Liver phosphorylation sites after long-acting glucagon analogue versus vehicle in chow-fed mice [1-394 of 788]

Lean chow-fed mice were given a long-acting glucagon analogue or vehicle. Liver phosphopeptides were enriched with titanium IMAC and compared by label-free mass spectrometry. Glucagon signals through a Gs-coupled receptor and cAMP-dependent protein kinase A in hepatocytes.

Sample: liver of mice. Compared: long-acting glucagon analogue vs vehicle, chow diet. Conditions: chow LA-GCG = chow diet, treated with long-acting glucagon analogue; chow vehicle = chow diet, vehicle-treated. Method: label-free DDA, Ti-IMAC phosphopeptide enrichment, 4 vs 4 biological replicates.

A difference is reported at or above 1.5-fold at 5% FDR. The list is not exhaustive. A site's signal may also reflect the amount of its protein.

Of 4957 phosphorylation sites compared, 446 were higher and 342 lower in “chow LA-GCG” than in “chow vehicle”.

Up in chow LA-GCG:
Abcg5 S21 [Q99PE8]: 21×, 4/4 agree; Sarg S397 [Q8BI29]: 14×, 4/4 agree; Lrrfip1 S614 [Q3UZ39]: 12×, 4/4 agree; Cbr1 S30 [P48758]: 11×, 4/4 agree; Tmem160 S48 [Q9D938]: 11×, 4/4 agree; Ssh1 S516 [Q76I79]: 10×, 4/4 agree; Slc7a2 S463 [P18581]: 9.7×, 4/4 agree; Acbd5 S418 [Q5XG73]: 9.6×, 4/4 agree; Abcg5 S24 [Q99PE8]: 9.5×, 4/4 agree; Hmgcs2 S456 [P54869]: 8.9×, 4/4 agree; Ctnnd1 T916 [P30999]: 8.9×, 4/4 agree; Dgat1 S67 [Q9Z2A7]: 8.4×, 4/4 agree; Faf2 T244 [Q3TDN2]: 8.4×, 2/2 agree; Crk S125 [Q64010]: 8.1×, 4/4 agree; Tnpo3 T578 [Q6P2B1]: 8×, 4/4 agree.
Gcdh S200 [Q60759]: 7.9×, 4/4 agree; Pgm1 S408 [Q9D0F9]: 7.8×, 4/4 agree; Slc38a3 S51 [Q9DCP2]: 7.7×, 4/4 agree; Mov10 S266 [P23249]: 7.3×, 4/4 agree; Slc12a2 S987 [P55012]: 7.2×, 3/3 agree; Slc7a2 S645 [P18581]: 7.1×, 4/4 agree; Man1a1 S33 [P45700]: 6.9×, 4/4 agree; Slc38a3 S53 [Q9DCP2]: 6.8×, 4/4 agree; Dync1h1 S1228 [Q9JHU4]: 6.7×, 4/4 agree; Slc1a2 S530 [P43006]: 6.7×, 4/4 agree; Bloc1s5 S23 [Q8R015]: 6.5×, 4/4 agree; Slc9a8 T539 [Q8R4D1]: 6.5×, 4/4 agree; Afdn S188 [Q9QZQ1]: 6.5×, 4/4 agree; Dmxl2 S481 [Q8BPN8]: 6.5×, 4/4 agree; Snx3 S72 [O70492]: 6.3×, 4/4 agree.
Hal S648 [P35492]: 6.3×, 4/4 agree; Ppfibp1 S403 [Q8C8U0]: 6.3×, 3/3 agree; Rpl30 S10 [P62889]: 6.2×, 4/4 agree; Mdh1 S241 [P14152]: 6×, 4/4 agree; Emc4 S36 [Q9CZX9]: 6×, 3/3 agree; Osbpl1a S536 [Q91XL9]: 5.9×, 2/2 agree; Tex2 S591 [Q6ZPJ0]: 5.9×, 4/4 agree; Hsd17b13 S33 [Q8VCR2]: 5.9×, 4/4 agree; Iqgap2 S554 [Q3UQ44]: 5.8×, 4/4 agree; Itsn2 S491 [Q9Z0R6]: 5.7×, 4/4 agree; Flnb S2098 [Q80X90]: 5.7×, 4/4 agree; Ilvbl S369 [Q8BU33]: 5.7×, 4/4 agree; Aldh1l1/Aldh1l2 S671 [Q8R0Y6]: 5.6×, 4/4 agree; Jmy S58 [Q9QXM1]: 5.6×, 4/4 agree; Hsp90ab1 S452 [P11499]: 5.6×, 4/4 agree.
Sgk2 S56 [Q9QZS5]: 5.5×, 4/4 agree; Irs1 S1096 [P35569]: 5.5×, 2/2 agree; Uncharacterized protein C15orf39 homolog (Q3TEI4 S579): 5.4×, 4/4 agree; Ndrg2 S344 [Q9QYG0]: 5.4×, 4/4 agree; Srprb S110 [P47758]: 5.3×, 4/4 agree; Uqcrc1 S212 [Q9CZ13]: 5.3×, 4/4 agree; Kars1 S393 [Q99MN1]: 5.2×, 4/4 agree; Iqgap2 S16 [Q3UQ44]: 5.2×, 4/4 agree; C2cd2l T422 [Q80X80]: 5.1×, 3/3 agree; Ociad1 S123 [Q9CRD0]: 5.1×, 4/4 agree; Qars1 S70 [Q8BML9]: 5×, 4/4 agree; Sgta S307 [Q8BJU0]: 5×, 4/4 agree; Vmp1 S23 [Q99KU0]: 4.8×, 4/4 agree; Acadm T351 [P45952]: 4.8×, 4/4 agree; Sepsecs S14 [Q6P6M7]: 4.8×, 4/4 agree.
Gorasp2 S214 [Q99JX3]: 4.8×, 4/4 agree; Irs1 S325 [P35569]: 4.7×, 4/4 agree; Pnpla8 S240 [Q8K1N1]: 4.7×, 4/4 agree; Prep S667 [Q9QUR6]: 4.7×, 4/4 agree; Ppp1r3g S156 [Q9CW07]: 4.7×, 4/4 agree; Tuba1a/Tuba1b/Tuba3a/… S158 [P68369]: 4.7×, 2/2 agree; Abcc6 S490 [Q9R1S7]: 4.6×, 4/4 agree; Mavs S172 [Q8VCF0]: 4.6×, 4/4 agree; Cps1 S418 [Q8C196]: 4.6×, 4/4 agree; Pah S16 [P16331]: 4.6×, 4/4 agree; Eif4b S425 [Q8BGD9]: 4.5×, 4/4 agree; Dhrs4 S221 [Q99LB2]: 4.5×, 2/2 agree; Abcb11 S722 [Q9QY30]: 4.5×, 2/2 agree; Dync1h1 S4366 [Q9JHU4]: 4.4×, 4/4 agree; Usp6nl S544 [Q80XC3]: 4.4×, 3/3 agree.
Stmn1 S63 [P54227]: 4.4×, 4/4 agree; Atg4b S34 [Q8BGE6]: 4.4×, 4/4 agree; Rmdn2 S51 [Q8BSE0]: 4.4×, 4/4 agree; Ass1 T174 [P16460]: 4.4×, 4/4 agree; Eif4b T420 [Q8BGD9]: 4.3×, 3/3 agree; Huwe1 S649 [Q7TMY8]: 4.3×, 4/4 agree; Ppfibp1 S753 [Q8C8U0]: 4.2×, 4/4 agree; Cyb5b S33 [Q9CQX2]: 4.2×, 4/4 agree; Hspa4 S76 [Q61316]: 4.2×, 4/4 agree; Pnkp S143 [Q9JLV6]: 4.1×, 4/4 agree; Mdh2 S246 [P08249]: 4.1×, 4/4 agree; Chdh S492 [Q8BJ64]: 4.1×, 4/4 agree; Irs2 S303 [P81122]: 4.1×, 4/4 agree; Sec14l1 S578 [A8Y5H7]: 4×, 4/4 agree; Sqstm1 S334 [Q64337]: 4×, 4/4 agree.
Fbl S130 [P35550]: 4×, 4/4 agree; Sult1a1 S224 [P52840]: 4×, 4/4 agree; Hoga1 S141 [Q9DCU9]: 4×, 4/4 agree; Spata22 S330 [Q5SV06]: 3.9×, 3/3 agree; Etnk2 S189 [A7MCT6]: 3.9×, 4/4 agree; Tut7 S1258 [Q5BLK4]: 3.9×, 4/4 agree; Agxt S64 [O35423]: 3.9×, 4/4 agree; Acbd5 S421 [Q5XG73]: 3.9×, 4/4 agree; Ctnnd1 S920 [P30999]: 3.9×, 4/4 agree; Dop1b S679 [Q3UHQ6]: 3.8×, 4/4 agree; Itpr2 S1709 [Q9Z329]: 3.8×, 3/3 agree; Acaa1b/Acaa1a S291 [Q8VCH0]: 3.8×, 4/4 agree; Sec22b S137 [O08547]: 3.8×, 4/4 agree; Eps8l2 S242 [Q99K30]: 3.8×, 4/4 agree; Herc4 S830 [Q6PAV2]: 3.8×, 4/4 agree.
Fbp1 Y216 [Q9QXD6]: 3.7×, 4/4 agree; Aspg S478 [A0JNU3]: 3.7×, 4/4 agree; Ctnnd1 S864 [P30999]: 3.7×, 4/4 agree; Snx1 S188 [Q9WV80]: 3.7×, 4/4 agree; Stard10 S21 [Q9JMD3]: 3.7×, 4/4 agree; Vapa S214 [Q9WV55]: 3.7×, 3/3 agree; Clip1/Clip2 S347 [Q922J3]: 3.6×, 4/4 agree; Ranbp1 S14 [P34022]: 3.6×, 4/4 agree; Itih2 S60 [Q61703]: 3.6×, 4/4 agree; Abcb11 S721 [Q9QY30]: 3.6×, 2/2 agree; Cps1 S408 [Q8C196]: 3.6×, 4/4 agree; Ptges3 S151 [Q9R0Q7]: 3.6×, 2/2 agree; Slc27a5 S510 [Q4LDG0]: 3.6×, 4/4 agree; Cps1 S794 [Q8C196]: 3.5×, 4/4 agree; Eif4b S422 [Q8BGD9]: 3.5×, 4/4 agree.
Slc16a10 S508 [Q3U9N9]: 3.5×, 4/4 agree; Cbx5 S93 [Q61686]: 3.5×, 4/4 agree; Cbr1 S3 [P48758]: 3.5×, 3/3 agree; Slc5a6 S585 [Q5U4D8]: 3.5×, 3/3 agree; Ftcd S519 [Q91XD4]: 3.5×, 3/3 agree; Nck1 S347 [Q99M51]: 3.4×, 3/3 agree; Ociad1 S122 [Q9CRD0]: 3.4×, 4/4 agree; Exosc2 S124 [Q8VBV3]: 3.4×, 4/4 agree; Tln1 S405 [P26039]: 3.3×, 4/4 agree; Eif3a T982 [P23116]: 3.3×, 4/4 agree; Txlng S79 [Q8BHN1]: 3.3×, 4/4 agree; Tox4 S178 [Q8BU11]: 3.3×, 4/4 agree; Irs2 S590 [P81122]: 3.3×, 3/3 agree; Sik2 S358 [Q8CFH6]: 3.3×, 4/4 agree; Fermt2 S666 [Q8CIB5]: 3.3×, 4/4 agree.
Larp1 S138 [Q6ZQ58]: 3.3×, 4/4 agree; Prrc2c S899 [Q3TLH4]: 3.3×, 4/4 agree; Frs2 S365 [Q8C180]: 3.3×, 4/4 agree; Amfr S509 [Q9R049]: 3.3×, 4/4 agree; Gnmt S10 [Q9QXF8]: 3.2×, 4/4 agree; Pde3b S258 [Q61409]: 3.2×, 4/4 agree; Serbp1 S203 [Q9CY58]: 3.2×, 3/3 agree; Eva1a S118 [Q91WM6]: 3.2×, 2/2 agree; Jun/Jund S73 [P05627]: 3.2×, 4/4 agree; Mpdz S1066 [Q8VBX6]: 3.2×, 4/4 agree; Reps1 S154 [O54916]: 3.2×, 4/4 agree; Hpd S211 [P49429]: 3.2×, 4/4 agree; Eif3h S191 [Q91WK2]: 3.2×, 4/4 agree; Bola1 S23 [Q9D8S9]: 3.2×, 4/4 agree; Cmtm4 T208 [Q8CJ61]: 3.2×, 4/4 agree.
Crem S284 [P27699]: 3.2×, 4/4 agree; Gprin3 S327 [Q8BWS5]: 3.1×, 4/4 agree; Farp2 S375 [Q91VS8]: 3.1×, 4/4 agree; Brd2 S300 [Q7JJ13]: 3.1×, 4/4 agree; Dop1b S597 [Q3UHQ6]: 3.1×, 4/4 agree; Pde8a S452 [O88502]: 3×, 4/4 agree; Eps15l1 S610 [Q60902]: 3×, 2/2 agree; Cpox S117 [P36552]: 3×, 4/4 agree; Ngef S84 [Q8CHT1]: 3×, 3/3 agree; Abhd15 S425 [Q5F2F2]: 3×, 4/4 agree; Plekha7 S601 [Q3UIL6]: 3×, 4/4 agree; Srp14 S45 [P16254]: 3×, 4/4 agree; Klc4 S18 [Q9DBS5]: 3×, 3/3 agree; Epb41 S668 [P48193]: 3×, 4/4 agree; Cox7c S17 [P17665]: 3×, 4/4 agree.
Akap1 S428 [O08715]: 3×, 4/4 agree; H1-4 S36 [P43274]: 2.9×, 4/4 agree; Mia3 S1566 [Q8BI84]: 2.9×, 4/4 agree; Cc2d1b S455 [Q8BRN9]: 2.9×, 3/3 agree; Cad S1406 [B2RQC6]: 2.9×, 4/4 agree; Ndrg2 T348 [Q9QYG0]: 2.9×, 4/4 agree; Steap3 S2 [Q8CI59]: 2.9×, 4/4 agree; Ablim1 S671 [Q8K4G5]: 2.9×, 4/4 agree; H1-4 T35 [P43274]: 2.9×, 4/4 agree; Wdr89 S18 [Q9D0R9]: 2.9×, 4/4 agree; Cps1 S1159 [Q8C196]: 2.9×, 4/4 agree; Cps1 S1287 [Q8C196]: 2.9×, 4/4 agree; Snx13 S603 [Q6PHS6]: 2.9×, 4/4 agree; Slco1b2 T662 [Q9JJL3]: 2.9×, 4/4 agree; Optn S345 [Q8K3K8]: 2.9×, 4/4 agree.
Mocs2 S23 [Q9Z223]: 2.9×, 3/3 agree; Dhx29 S579 [Q6PGC1]: 2.9×, 4/4 agree; Lman1 S333 [Q9D0F3]: 2.8×, 4/4 agree; Dennd5b S833 [A2RSQ0]: 2.8×, 4/4 agree; Prkaa1 S356 [Q5EG47]: 2.8×, 4/4 agree; Gnmt S197 [Q9QXF8]: 2.8×, 4/4 agree; Baz1b S1338 [Q9Z277]: 2.8×, 4/4 agree; Dhrs4 S222 [Q99LB2]: 2.8×, 2/2 agree; Nedd4 S309 [P46935]: 2.8×, 4/4 agree; Lyst S2614 [P97412]: 2.8×, 4/4 agree; Larp1 S557 [Q6ZQ58]: 2.8×, 4/4 agree; Hspa9 S662 [P38647]: 2.7×, 3/3 agree; Atp1a1/Atp1a3/Atp1a2/… S217 [Q8VDN2]: 2.7×, 4/4 agree; Ldlrap1 S201 [Q8C142]: 2.7×, 4/4 agree; Gps1 S454 [Q99LD4]: 2.7×, 3/3 agree.
Cps1 S537 [Q8C196]: 2.7×, 4/4 agree; Slc26a1 T13 [P58735]: 2.7×, 4/4 agree.

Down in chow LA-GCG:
Sema6d T752 [Q76KF0]: 13×, 3/3 agree; Hpd S250 [P49429]: 11×, 4/4 agree; Zbtb45 S435 [Q52KG4]: 8.5×, 2/2 agree; Gjb1 S266 [P28230]: 7.6×, 4/4 agree; Osbpl8 T774 [B9EJ86]: 6.1×, 3/3 agree; Sec16b S874 [Q91XT4]: 6×, 2/2 agree; Acacb S1332 [E9Q4Z2]: 5.9×, 4/4 agree; Ces2e S552 [Q8BK48]: 5.7×, 4/4 agree; Fabp1 S11 [P12710]: 5.5×, 2/2 agree; Mme S6 [Q61391]: 5.4×, 3/3 agree; Mat2b S282 [Q99LB6]: 5.2×, 2/2 agree; Gjb1 S240 [P28230]: 5.1×, 4/4 agree; Acacb S212 [E9Q4Z2]: 4.9×, 4/4 agree; Acacb S136 [E9Q4Z2]: 4.3×, 4/4 agree; Mylk S355 [Q6PDN3]: 4.2×, 3/3 agree; Copb2 S860 [O55029]: 4.2×, 4/4 agree.
Nherf1 S275 [P70441]: 4.2×, 4/4 agree; Atp11c S1113 [Q9QZW0]: 4.1×, 4/4 agree; Slc16a7 S218 [O70451]: 4.1×, 4/4 agree; Eif4g1 T214 [Q6NZJ6]: 4.1×, 4/4 agree; Rgn S3 [Q64374]: 4.1×, 4/4 agree; Acacb S185 [E9Q4Z2]: 3.9×, 3/3 agree; Erc1 S17 [Q99MI1]: 3.8×, 2/2 agree; Slc16a7 S214 [O70451]: 3.8×, 4/4 agree; Abcc2 S924 [Q8VI47]: 3.8×, 3/3 agree; Abcc2 S928 [Q8VI47]: 3.8×, 3/3 agree; Klhdc7a S361 [A2APT9]: 3.8×, 3/3 agree; Aldh1a7/Aldh1a1 Y484 [O35945]: 3.7×, 4/4 agree; Tbc1d10a S407 [P58802]: 3.6×, 4/4 agree; Slco1b2 S290 [Q9JJL3]: 3.6×, 4/4 agree; Onecut1 S180 [O08755]: 3.6×, 3/3 agree; Ca3 S50 [P16015]: 3.6×, 4/4 agree.
Gigyf2 S26 [Q6Y7W8]: 3.6×, 3/3 agree; Arhgef16 S234 [Q3U5C8]: 3.5×, 3/3 agree; Phkb S693 [Q7TSH2]: 3.5×, 4/4 agree; Kremen1 S283 and/or S286 [Q99N43]: 3.5×, 4/4 agree; Cobll1 S300 [Q3UMF0]: 3.4×, 2/2 agree; Eef1g T46 [Q9D8N0]: 3.4×, 2/2 agree; Bhmt T45 [O35490]: 3.3×, 2/2 agree; Sec14l2 T401 [Q99J08]: 3.3×, 4/4 agree; Chchd2 S45 [Q9D1L0]: 3.2×, 3/3 agree; Foxa1 S303 [P35582]: 3.2×, 4/4 agree; Fabp5 S3 [Q05816]: 3.2×, 2/2 agree; C2cd2l S464 [Q80X80]: 3.2×, 4/4 agree; Hmgcs1 S495 [Q8JZK9]: 3.2×, 4/4 agree; Eefsec T532 [Q9JHW4]: 3.2×, 4/4 agree; Ca3 S9 [P16015]: 3.2×, 4/4 agree; Slc16a7 T219 [O70451]: 3.1×, 2/2 agree.
Acot1 S416 [O55137]: 3×, 4/4 agree; Snta1 S195 [Q61234]: 3×, 3/3 agree; Appl1 S401 [Q8K3H0]: 3×, 3/3 agree; Gsta1/Gsta2/Gsta3 S142 [P13745]: 3×, 4/4 agree; Grb7 S364 [Q03160]: 3×, 3/3 agree; Lrba S979 [Q9ESE1]: 2.9×, 4/4 agree; Usp24 S2074 [B1AY13]: 2.9×, 3/3 agree; Cfl1 S3 [P18760]: 2.9×, 4/4 agree; Ube2o S836 [Q6ZPJ3]: 2.9×, 3/3 agree; Pygl S639 [Q9ET01]: 2.9×, 4/4 agree; Slc16a2 T540 [O70324]: 2.9×, 3/3 agree; Atp2b1 S1137 [G5E829]: 2.8×, 3/3 agree; Mprip S364 [P97434]: 2.8×, 4/4 agree; Gapvd1 S758 [Q6PAR5]: 2.8×, 4/4 agree; Bola1 S81 [Q9D8S9]: 2.8×, 2/2 agree; Ubxn6 S36 [Q99PL6]: 2.8×, 4/4 agree.
Ca3 S100 [P16015]: 2.8×, 4/4 agree; Dapk2 S349 [Q8VDF3]: 2.8×, 2/2 agree; Foxa1 S327 [P35582]: 2.8×, 4/4 agree; Gpx1 S151 [P11352]: 2.8×, 3/3 agree; Acaca S79 [Q5SWU9]: 2.7×, 4/4 agree; Magix S261 [Q4KL35]: 2.7×, 4/4 agree; Bhmt S330 [O35490]: 2.7×, 4/4 agree; Tom1 S472 [O88746]: 2.7×, 4/4 agree; H1-3 T18 [P43277]: 2.7×, 4/4 agree; Tbx3 S438 [P70324]: 2.7×, 4/4 agree; Dgkq S26 [Q6P5E8]: 2.7×, 4/4 agree; Bnip3 S60 and/or T66 [O55003]: 2.7×, 4/4 agree; Farp1 S427 [F8VPU2]: 2.7×, 4/4 agree; Dbi S2 [P31786]: 2.7×, 4/4 agree; Acss2 S263 [Q9QXG4]: 2.7×, 4/4 agree; Erbb3 S684 [Q61526]: 2.6×, 4/4 agree.
Tymp T6 [Q99N42]: 2.6×, 4/4 agree; Arfgap3 S331 [Q9D8S3]: 2.6×, 4/4 agree; Tgfbrap1 S853 [Q3UR70]: 2.6×, 4/4 agree; Gstz1 S181 [Q9WVL0]: 2.6×, 4/4 agree; Myo9b S1218 [Q9QY06]: 2.6×, 3/3 agree; Ddx28 S7 [Q9CWT6]: 2.6×, 3/3 agree; Acss2 S267 [Q9QXG4]: 2.6×, 4/4 agree; Ablim3 S282 [Q69ZX8]: 2.6×, 3/3 agree; Cgnl1 S252 [Q6AW69]: 2.6×, 4/4 agree; Iscu S15 [Q9D7P6]: 2.6×, 4/4 agree; Psd3 S1009 [Q2PFD7]: 2.5×, 2/2 agree; Qprt T291 [Q91X91]: 2.5×, 4/4 agree; Ctps1 S575 [P70698]: 2.5×, 3/3 agree; Sh3d19 S128 [Q91X43]: 2.5×, 2/2 agree; Usp24 S1138 [B1AY13]: 2.5×, 4/4 agree; Wdr4 S392 [Q9EP82]: 2.5×, 4/4 agree.
Epb41 S556 [P48193]: 2.5×, 3/3 agree; Hpn S15 [O35453]: 2.5×, 4/4 agree; Stat5b S128 [P42232]: 2.5×, 3/3 agree; Acaca S29 [Q5SWU9]: 2.5×, 4/4 agree; Zbtb20 T305 [Q8K0L9]: 2.5×, 4/4 agree; Cyp27a1 S43 [Q9DBG1]: 2.5×, 2/2 agree; Ccpg1 S189 [Q640L3]: 2.5×, 4/4 agree; Shroom2 S935 [A2ALU4]: 2.4×, 3/3 agree; Scap S850 [Q6GQT6]: 2.4×, 3/3 agree; Clint1 T316 [Q99KN9]: 2.4×, 4/4 agree; Ttc7b S202 [E9Q6P5]: 2.4×, 3/3 agree; Gstm1 S27 [P10649]: 2.4×, 4/4 agree; Tmem245 S16 [B1AZA5]: 2.4×, 4/4 agree; Phka2 S1044 [Q8BWJ3]: 2.4×, 3/3 agree; Pgls S49 [Q9CQ60]: 2.4×, 3/3 agree; Paqr9 S33 [Q6TCG2]: 2.4×, 4/4 agree.
Sorbs2 S28 [Q3UTJ2]: 2.4×, 3/3 agree; Eef1a1/Eef1a2 Y141 [P10126]: 2.4×, 4/4 agree; Rbpms2 S18 [Q8VC52]: 2.4×, 3/3 agree; Slc4a4 S245 [O88343]: 2.4×, 4/4 agree; Mindy1 S103 [Q76LS9]: 2.3×, 4/4 agree; Prdx6 T44 [O08709]: 2.3×, 3/3 agree; Sec24a T227 [Q3U2P1]: 2.3×, 4/4 agree; H1-4 T18 [P43274]: 2.3×, 4/4 agree; Fndc3a S207 [Q8BX90]: 2.3×, 3/3 agree; Hebp1 S111 [Q9R257]: 2.3×, 4/4 agree; Bnip3 S79 [O55003]: 2.3×, 4/4 agree; Slc26a6 S751 [Q8CIW6]: 2.3×, 2/2 agree; Tppp S19 [Q7TQD2]: 2.3×, 3/3 agree; Tbx3 S432 [P70324]: 2.3×, 4/4 agree; Cct5 S485 [P80316]: 2.3×, 2/2 agree; Gorasp1 T216 [Q91X51]: 2.3×, 2/2 agree.
Pdxdc1 T687 [Q99K01]: 2.3×, 4/4 agree; Abcb11 S9 [Q9QY30]: 2.3×, 4/4 agree; Pnpla7 S379 [A2AJ88]: 2.2×, 4/4 agree; Pgrmc1 T74 [O55022]: 2.2×, 4/4 agree; Klc4 S460 [Q9DBS5]: 2.2×, 2/2 agree; Slc2a2 S522 [P14246]: 2.2×, 4/4 agree; Bin1 S298 [O08539]: 2.2×, 4/4 agree; Cdc42ep4 S140 [Q9JM96]: 2.2×, 3/3 agree; Eml4 S146 [Q3UMY5]: 2.2×, 4/4 agree; Ibtk S1084 [Q6ZPR6]: 2.2×, 4/4 agree; Kif1c T1080 [O35071]: 2.2×, 3/3 agree; Ccdc6 S316 [D3YZP9]: 2.2×, 3/3 agree; Eepd1 S173 [Q3TGW2]: 2.2×, 4/4 agree; Cpeb2 S24 [Q812E0]: 2.2×, 4/4 agree; Fndc3b S208 [Q6NWW9]: 2.2×, 4/4 agree; Usp24 S2601 [B1AY13]: 2.2×, 4/4 agree.
Selenbp1/Selenbp2 S53 [P17563]: 2.2×, 3/3 agree; Atxn2 S593 [O70305]: 2.2×, 4/4 agree; Map7d1 S401 [A2AJI0]: 2.2×, 3/3 agree; Esyt2 S685 [Q3TZZ7]: 2.1×, 2/2 agree; Pitpnm2 S321 [Q6ZPQ6]: 2.1×, 2/2 agree; Pgrmc2 S98 [Q80UU9]: 2.1×, 3/3 agree; Acss2 S30 [Q9QXG4]: 2.1×, 4/4 agree; Eef1d S133 [P57776]: 2.1×, 4/4 agree; Bin1 S304 [O08539]: 2.1×, 4/4 agree; Arfip1 S39 [G5E8V9]: 2.1×, 4/4 agree; Dbi Y29 [P31786]: 2.1×, 4/4 agree; Uncharacterized protein C6orf132 homolog (Q91Z58 S433): 2.1×, 4/4 agree; Eppk1 S2705 [Q8R0W0]: 2.1×, 4/4 agree; Hps5 S563 [P59438]: 2.1×, 4/4 agree; Nectin2 T401 [P32507]: 2.1×, 3/3 agree; Foxk1 S414 [P42128]: 2.1×, 4/4 agree.
Kalrn S1729 [A2CG49]: 2.1×, 2/2 agree; Skp1 T131 [Q9WTX5]: 2.1×, 3/3 agree; Ctnnd1 S230 [P30999]: 2.1×, 4/4 agree; Purb S6 [O35295]: 2.1×, 4/4 agree; Necap1 T211 [Q9CR95]: 2.1×, 3/3 agree; Abcc2 S290 [Q8VI47]: 2.1×, 2/2 agree; Vcpip1 S767 [Q8CDG3]: 2×, 3/3 agree; Heatr5b S653 [Q8C547]: 2×, 4/4 agree; Map3k20 S638 [Q9ESL4]: 2×, 4/4 agree; Sh3bp5l S377 [Q99LH9]: 2×, 3/3 agree; Ephx2 S368 [P34914]: 2×, 3/3 agree; Zhx2 S719 [Q8C0C0]: 2×, 2/2 agree; Col4a2 S1470 [P08122]: 2×, 4/4 agree; Itprid2 S268 [Q922B9]: 2×, 2/2 agree; Wrnip1 T116 [Q91XU0]: 2×, 3/3 agree; Dock5 S1765 [B2RY04]: 2×, 2/2 agree.
Eif4ebp1 S64 [Q60876]: 2×, 4/4 agree; Ablim3 S492 [Q69ZX8]: 2×, 3/3 agree; Tmem115 S320 [Q9WUH1]: 2×, 4/4 agree; Slc22a5 S548 [Q9Z0E8]: 2×, 3/3 agree; Palmd S370 [Q9JHU2]: 2×, 4/4 agree; Gba2 S893 [Q69ZF3]: 2×, 4/4 agree; Larp1 T626 [Q6ZQ58]: 2×, 4/4 agree; Palmd S375 [Q9JHU2]: 2×, 4/4 agree; Nherf1 S297 [P70441]: 2×, 4/4 agree; Trim33 S877 [Q99PP7]: 2×, 3/3 agree; Sptan1 S1031 [P16546]: 2×, 4/4 agree; Uncharacterized protein C6orf132 homolog (Q91Z58 S368): 2×, 4/4 agree; Ssh2 S461 [Q5SW75]: 2×, 4/4 agree; Taldo1 S237 [Q93092]: 2×, 4/4 agree; Scap S934 [Q6GQT6]: 2×, 4/4 agree; Acad11 Y323 [Q80XL6]: 1.9×, 3/3 agree.
Eppk1 S1537 [Q8R0W0]: 1.9×, 4/4 agree; Zhx3 S718 [Q8C0Q2]: 1.9×, 4/4 agree; Mindy1 S440 [Q76LS9]: 1.9×, 4/4 agree; Acad9 S478 [Q8JZN5]: 1.9×, 4/4 agree; Shroom2 S798 [A2ALU4]: 1.9×, 3/3 agree.

Several raised sites lie on proteins whose abundance is itself induced by glucagon, including Slc7a2 and Slc38a3. Several Acacb sites and a Ces2e site fall. These values are not adjusted for protein level, so such rows may partly report abundance. Sites on the cholesterol exporter Abcg5 and on Hmgcs2, the ketogenic enzyme, rise strongly.